Homo sapiens PGAM2, Phosphoglycerate mutase 2

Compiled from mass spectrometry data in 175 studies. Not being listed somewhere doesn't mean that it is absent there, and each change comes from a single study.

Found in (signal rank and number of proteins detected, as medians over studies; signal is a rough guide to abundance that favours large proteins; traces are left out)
• left atrium: #37 of 5300 (1 study)
• right ventricle myocardium: #28 of 2600 (1 study)
• right atrium: #42 of 5200 (2 studies, 39 to 44)
• type 2 skeletal muscle fibers: #29 of 1900 (1 study)
• soleus muscle: #58 of 4700 (2 studies, 38 to 79)
• right atrial appendage: #54 of 3900 (1 study)
• skeletal muscle fibers: #48 of 2200 (7 studies, 43 to 680)
• type 1 skeletal muscle fibers: #49 of 1900 (1 study)
• skeletal muscle: #54 of 2100 (17 studies, middle half 41 to 99)
• left ventricle: #86 of 5000 (3 studies, 63 to 150)
• interventricular septum: #96 of 5400 (1 study)
• left ventricle myocardium: #68 of 2700 (3 studies, 67 to 210)
• medulla oblongata: #85 of 2900 (1 study)
• muscle-tendon tissue: #87 of 3000 (1 study)
• heart left ventricle: #110 of 4000 (4 studies, 72 to 180)
• parietal cortex: #120 of 3700 (1 study)
• occipital cortex: #130 of 3800 (1 study)
• temporal lobe: #140 of 3800 (1 study)
• anus: #120 of 2600 (1 study)
• left atrial appendage: #110 of 2200 (1 study)
• Caki-1 cells: #130 of 2200 (1 study)
• melanoma: #210 of 4800 (1 study)
• semen: #120 of 1300 (2 studies, 110 to 130)
• seminal vesicle: #150 of 1800 (1 study)
• seminal plasma: #100 of 780 (1 study)
• B-ALL cells: #160 of 1800 (1 study)
• testis: #310 of 5700 (1 study)
• appendix: #200 of 2000 (1 study)
• ovary: #210 of 2300 (1 study)
• endometrium: #300 of 4000 (1 study)
• myocardium: #250 of 2800 (1 study)
• outer annulus fibrosus: #210 of 1500 (1 study)
• sperm: #280 of 2600 (9 studies, middle half 84 to 940)
• tonsil: #280 of 2200 (1 study)
• OCI cells: #340 of 2900 (1 study)
• C-33 A cells: #260 of 1400 (1 study)
• stem cell-derived cardiomyocyte aggregates: #450 of 4000 (1 study)
• inner annulus fibrosus: #230 of 970 (1 study)
• SiHa cells: #280 of 1400 (1 study)
• placenta: #380 of 2500 (1 study)
• thyroid gland: #480 of 4000 (1 study)
• heart: #480 of 3500 (4 studies, 61 to 800)
• prostate tumor orthograft (Homo sapiens with Mus musculus): #450 of 3000 (1 study)
• urinary bladder: #470 of 3100 (2 studies, 230 to 710)
• trigeminal ganglion: #410 of 2300 (1 study)
• ACH-3P cells: #440 of 2600 (1 study)
• TT cells: #830 of 8100 (1 study)
• cerebellum: #570 of 3500 (4 studies, 150 to 700)
• 22Rv1 cells: #710 of 5600 (6 studies, 530 to 1400)
• MO3.13 cells: #360 of 1400 (2 studies, 350 to 370)
• mitral valve: #410 of 1900 (2 studies, 270 to 560)
• MAST109 cells: #920 of 8700 (1 study)
• Mast97 cells: #960 of 8700 (1 study)
• KCNR cells: #960 of 8700 (1 study)
• NP/inner annulus fibrosus: #330 of 990 (1 study)
• cardiac organoids: #760 of 5200 (2 studies, 350 to 1200)
• medulloblastoma: #920 of 7200 (1 study)
• white matter: #600 of 2500 (4 studies, 180 to 1400)
• CA1 region of hippocampus: #1000 of 5300 (1 study)
• nucleus pulposus: #400 of 830 (1 study)
• prefrontal cortex: #610 of 1600 (1 study)
• retina: #1100 of 4100 (2 studies, 120 to 2000)
• entorhinal cortex: #1200 of 4800 (1 study)
• thyroid: #760 of 2000 (2 studies, 250 to 1300)
• BE(2)-C cells: #1500 of 7400 (1 study)
• hippocampus: #1100 of 4200 (3 studies, 960 to 1800)
• ventricular zone: #930 of 2600 (1 study)
• blood: #600 of 950 (1 study)
• iPSC-derived cardiomyocytes: #1500 of 6000 (7 studies, 520 to 6100)
• iPSC-derived neural stem cells (Homo sapiens with Zika virus): #760 of 1500 (1 study)
• iPSC-derived neural stem cells: #790 of 1500 (1 study)
• perirhinal cortex: #1400 of 4900 (1 study)
• iPSC-derived neural stem cells (Homo sapiens with Dengue virus): #790 of 1500 (1 study)
• decidua: #920 of 1900 (1 study)
• subcutaneous adipose tissue: #860 of 1600 (1 study)
• cortical plate: #1100 of 2600 (1 study)
• cerebellar cortex: #950 of 1500 (1 study)
• frontal cortex: #1600 of 3900 (4 studies, 190 to 3300)
• breast tumor: #1100 of 2100 (2 studies, 300 to 2000)
• pelvis: #2000 of 5400 (1 study)
• femoral artery: #1700 of 3600 (1 study)
• olfactory bulb: #1400 of 2700 (1 study)
• aortic valve: #1700 of 3800 (1 study)
• dorsolateral prefrontal cortex: #1500 of 2800 (1 study)
• meninges: #1400 of 2400 (1 study)
• Hep3B2.1-7 cells: #2300 of 6600 (1 study)
• dentate gyrus: #2000 of 4900 (1 study)
• NBL-S cells: #1900 of 3900 (1 study)
• hCMEC/D3 cells: #1800 of 3200 (1 study)
• infrarenal aorta: #1600 of 2300 (1 study)
• substantia nigra: #2500 of 5200 (1 study)
• kidney cortex: #2800 of 6200 (1 study)
• kidney tubulointerstitium: #2900 of 6800 (1 study)
• adrenal gland: #2700 of 5600 (2 studies, 240 to 5200)
• cardiac microtissue: #2200 of 3300 (1 study)
• prostate cancer cells: #3800 of 9600 (1 study)
• lung: #3200 of 6600 (2 studies, 290 to 6100)
• SH-SY5Y cells: #3700 of 8700 (5 studies, 1000 to 6500)
• midbrain organoids: #3200 of 6300 (1 study)
• Merkel cell carcinoma xenograft tumor (Homo sapiens with Mus musculus): #4300 of 11000 (1 study)
• cerebral cortex: #3300 of 5600 (3 studies, 2500 to 3400)
• differentiated neural progenitor cells: #3500 of 5900 (1 study)
• SK-N-BE(2)-C cells: #3200 of 4700 (1 study)
• head and neck squamous cell carcinoma tumor: #4600 of 9200 (1 study)
• COR-L24 cells: #4500 of 8500 (1 study)
• placenta barrier model: #4200 of 7000 (1 study)
• craniopharyngioma: #3700 of 5300 (1 study)
• articular chondrocytes: #4500 of 7200 (1 study)
• iPSC-derived retinal pigment epithelium: #4700 of 7600 (1 study)
• thoracic aorta: #4600 of 6800 (1 study)
• embryonic stem cells: #5100 of 8400 (2 studies, 4100 to 6000)
• iPSC-derived neuronal cells: #5200 of 7600 (1 study)
• induced pluripotent stem cells: #6300 of 9600 (1 study)
• embryoid bodies: #6600 of 9500 (1 study)

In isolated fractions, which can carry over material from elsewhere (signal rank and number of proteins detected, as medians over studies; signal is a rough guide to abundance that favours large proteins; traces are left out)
• retina, extracellular vesicles: #44 of 1300 (1 study)
• frontal cortex, extracellular matrix: #89 of 900 (1 study)
• skeletal muscle, mitochondria-enriched fraction: #110 of 1100 (1 study)
• subventricular zone, extracellular matrix: #100 of 700 (1 study)
• hippocampus, lysis buffer extract: #500 of 4300 (1 study)
• blood, depleted of abundant proteins: #270 of 1100 (1 study)
• retina, lysis buffer extract: #590 of 4400 (1 study)
• spinal cord, synaptoneurosomes: #720 of 5500 (1 study)
• Jurkat cells, extracellular vesicles: #440 of 1600 (1 study)
• retina, RIPA buffer extract: #990 of 4600 (1 study)
• angular gyrus, sarkosyl-insoluble fraction: #1100 of 4000 (1 study)
• A549 cells, late endosomes (Homo sapiens with Influenza A virus): #1600 of 7200 (1 study)

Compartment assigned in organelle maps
• actin cytoskeleton, cytosol: HEK293 cells

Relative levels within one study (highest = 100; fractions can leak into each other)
• Kasumi-9 cells 100, COG-LL-355h cells 20, HPB-ALL cells 19, TALL-104 cells 17, down to COG-LL-332h cells 11
• TT cells 100, COR-L24 cells 8

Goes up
• human pluripotent stem cell-derived cardiac organoids | directed maturation protocol vs serum-free protocol | 1.7× (n=4)
• embryoid bodies differentiated from human H9 embryonic stem cells vs human H9 embryonic stem cells | embryoid body differentiation vs undifferentiated stem cells | 2.3× (n=3)
• frontal cortex tissue homogenates from human donors | cerebral amyloid angiopathy vs non-demented controls (Braak 0-3) | 1.9× (n=5)
• H9 human embryonic stem cells differentiating into induced neurons by NGN2 induction | day 1 vs day 0 of neuronal differentiation | 3× (n=2)
• H9 human embryonic stem cells differentiating into induced neurons by NGN2 induction | day 2 vs day 0 of neuronal differentiation | 7.7× (n=2)
• H9 human embryonic stem cells differentiating into induced neurons by NGN2 induction | day 4 vs day 0 of neuronal differentiation | 7.6× (n=2)
• H9 human embryonic stem cells differentiating into induced neurons by NGN2 induction | day 6 vs day 0 of neuronal differentiation | 3.8× (n=2); this study has 3 more such comparisons
• human iPSC-derived cells carrying doxycycline-inducible NGN2, cultured feeder-free | day 7 of neuronal induction vs undifferentiated iPSCs | quantified only in Day 7 neurons (n=3)
• human iPSC-derived cardiomyocytes | day 60 vs day 5 of maturation, wild type | 31× (n=3)
• human iPSC-derived cardiomyocytes | day 60 vs day 5 of maturation, cTnC D65A mutant | 55× (n=3)
• immortalized human KM155C25 skeletal muscle satellite cells | differentiation day 1 (24 h) vs proliferating myoblasts (day -1) | 1.8× (n=3)
• immortalized human KM155C25 skeletal muscle satellite cells | differentiation day 2 (48 h) vs proliferating myoblasts (day -1) | 5.2× (n=3)
• immortalized human KM155C25 skeletal muscle satellite cells | differentiation day 3 (72 h) vs proliferating myoblasts (day -1) | 10× (n=3)
• immortalized human KM155C25 skeletal muscle satellite cells | differentiation day 4 (96 h) vs proliferating myoblasts (day -1) | 15× (n=3)
• early-stage non-small cell lung cancer tumours | large cell neuroendocrine carcinoma vs adenocarcinoma | 1.7× (n=10)
• primary human myotubes differentiated in culture from skeletal muscle myoblasts in serum-free medium | IGF1 supplementation vs none, day 5 of differentiation | 5.4× (n=4)
• primary human myotubes differentiated in culture from skeletal muscle myoblasts in serum-free medium | IGF1 supplementation vs none, day 7 of differentiation | 4.6× (n=4)
• primary human myotubes differentiated in culture from skeletal muscle myoblasts in serum-free medium | IGF1 supplementation vs none, day 8 of differentiation | 5× (n=4)
• primary human myotubes differentiated in culture from skeletal muscle myoblasts in serum-free medium | IGF1 supplementation vs none, day 9 of differentiation | 5.1× (n=4); this study has 2 more such comparisons
• human OCI-Ly18 diffuse large B cell lymphoma cells | DOT1L inhibitor plus EZH2 inhibitor vs DMSO | quantified only in Combination (n=4)
• human ReNcell neural stem cells differentiated into neurons | day 3 vs day 0 of neuronal induction, 2D culture | 5.1× (n=2)
• human ReNcell neural stem cells differentiated into neurons | day 8 vs day 0 of neuronal induction, 3D culture | 5.8× (n=2)
• human ReNcell neural stem cells differentiated into neurons | day 18 vs day 0 of neuronal induction, 3D culture | 6× (n=2)
• human SH-SY5Y neuroblastoma cells | retinoic acid in 10% FBS for 6 days vs undifferentiated | quantified only in high RA d6 (n=3)
• human SH-SY5Y neuroblastoma cells | retinoic acid then retinoic acid plus TPA in 10% FBS for 6 days vs undifferentiated | quantified only in high RA/TPA d6 (n=3)
• formalin-fixed paraffin-embedded testis biopsies from men with azoospermia | Sertoli cell only syndrome vs obstructive azoospermia with normal spermatogenesis | 5.3× (n=9)

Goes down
• left ventricular myocardium of adult women | non-peripartum cardiomyopathy vs healthy donors | 1.6× (n=4)
• induced hepatocytes differentiated from human iPSCs in culture vs human induced pluripotent stem cells | induced hepatocytes vs iPSCs, both control | quantified only in iPSC control (n=5)
• human KOLF2.1J iPSCs differentiated into neurons in culture | day 7 of neuronal differentiation vs undifferentiated iPSCs | 1.7× (n=5)
• liver tissue of adults | autoimmune hepatitis vs metabolic dysfunction-associated steatotic liver disease | 1.5× (n=15)
• right ventricular myocardium of human hearts | HFrEF without right ventricular dysfunction vs non-failing donor hearts | 1.7× (n=10)
• right ventricular myocardium of human hearts | HFrEF with right ventricular dysfunction vs non-failing donor hearts | 2.2× (n=10)
• in vitro differentiated human SGBS adipocytes | 10 µM TBBPA vs DMSO (8 days) | 1.7× (n=4)
• in vitro differentiated human SGBS adipocytes | 10 µM TCBPA vs DMSO (8 days) | 1.6× (n=4)

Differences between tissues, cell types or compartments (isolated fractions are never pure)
• Homo sapiens skeletal muscle | type II vs type I fibers, before training | 1.7× higher (n=12)
• Homo sapiens skeletal muscle | type II vs type I fibers, before training | 1.5× higher (n=12)
• Homo sapiens skeletal muscle fibers | fast-twitch vs slow-twitch fibers, before training | 1.5× higher (n=5)
• Homo sapiens | type 2 vs type 1 fibres, before training | 1.6× higher (n=5)

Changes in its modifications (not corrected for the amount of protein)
• K113 ubiquitylation (GlyGly on lysine) (P15259): left atrial appendage tissue of patients undergoing cardiac valve surgery | atrial fibrillation vs sinus rhythm | 1.9× lower (n=3)
• K138 ubiquitylation (GlyGly on lysine) (P15259): left atrial appendage tissue of patients undergoing cardiac valve surgery | atrial fibrillation vs sinus rhythm | 1.9× lower (n=3)